## Ercc8 – DNA excision repair protein ERCC-8 in Mus musculus [Q8CFD5]

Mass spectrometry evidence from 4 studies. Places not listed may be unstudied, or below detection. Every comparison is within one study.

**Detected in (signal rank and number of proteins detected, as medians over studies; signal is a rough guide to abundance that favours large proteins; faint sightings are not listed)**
round spermatids	no. 4000 of 7000 (1 study)
spermatocytes	no. 4000 of 7000 (1 study)

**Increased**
methyl beta-cyclodextrin (24 h) vs vehicle, in membrane fraction of bone marrow cells from INR leukemic mice cultured ex vivo: 2.1-fold (n=3)

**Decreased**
rapamycin vs no rapamycin, both with anti-IgM + anti-CD40 + IL-4, in primary B cells from mouse lymph nodes, activated in culture: quantified only in IgM+CD40+IL-4 (n=3)
LPS and IL-4 (24 h) vs naive, in CD19+ B cells sorted from lymph nodes of adult C57BL/6 mice: 2.8-fold (n=3)
CYLD-deficient vs wild-type, day 3 of reprogramming, in mouse embryonic fibroblasts and early iPSC colonies during reprogramming with Yamanaka factors: quantified only in WT day 3 (n=3)
CYLD-deficient vs wild-type, day 4 of reprogramming, in mouse embryonic fibroblasts and early iPSC colonies during reprogramming with Yamanaka factors: quantified only in WT day 4 (n=3)
zygotene vs leptotene spermatocytes, in sorted male germ cells from mouse testis: 2.6-fold (n=3)